CHLRE_05g242300v5, Eukaryotic translation initiation factor 3 subunit 7, Chlamydomonas reinhardtii

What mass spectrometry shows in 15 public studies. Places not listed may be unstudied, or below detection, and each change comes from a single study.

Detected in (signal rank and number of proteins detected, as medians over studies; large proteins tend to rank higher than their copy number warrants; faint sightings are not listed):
* cultured cells	rank 510 of 2600 (13 studies, middle half 440 to 660)

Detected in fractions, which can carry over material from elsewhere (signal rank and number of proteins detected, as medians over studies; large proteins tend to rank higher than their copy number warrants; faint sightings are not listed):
* cultured cells, membranes	rank 450 of 1800 (1 study)
* cultured cells, thylakoids	rank 550 of 2200 (1 study)